**BT_2502, DUF3300 domain-containing protein, Bacteroides thetaiotaomicron**

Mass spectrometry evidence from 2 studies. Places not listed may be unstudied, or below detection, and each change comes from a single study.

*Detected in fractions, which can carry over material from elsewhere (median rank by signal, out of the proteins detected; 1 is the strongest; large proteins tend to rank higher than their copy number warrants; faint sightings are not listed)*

cultured cells, outer membrane vesicles  no. 190 of 760 (1 study)

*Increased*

glucose-6-phosphate dehydrogenase (BT1221) deletion vs wild type, in outer membrane vesicles from cultures of Bacteroides thetaiotaomicron VPI-5482: 2.9x (n=5)
BT1221 (G6PDH) deletion vs wild type, in whole cells of Bacteroides thetaiotaomicron VPI-5482: 2.2x (n=6)
rokA (glucokinase) deletion vs wild type, in whole cells of Bacteroides thetaiotaomicron VPI-5482: 1.5x (n=5)